== Sus scrofa Inter-alpha-trypsin inhibitor heavy chain 5 (ITIH5) ==

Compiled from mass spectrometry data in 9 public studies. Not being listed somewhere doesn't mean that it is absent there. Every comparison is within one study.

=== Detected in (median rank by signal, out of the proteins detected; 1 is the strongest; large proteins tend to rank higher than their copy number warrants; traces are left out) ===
cerebrospinal fluid: no. 220 of 740 (1 study)
lung: no. 1500 of 6100 (1 study)
blood plasma: no. 700 of 1000 (1 study)
lung lower lobe: no. 2000 of 3200 (1 study)
lung upper lobe: no. 1900 of 2900 (1 study)
lung: no. 2400 of 4600 (1 study)
endometrium: no. 2700 of 5100 (1 study)
heart left ventricle: no. 2200 of 3500 (1 study)
pancreas: no. 3100 of 6500 (2 studies, 2100 to 4100)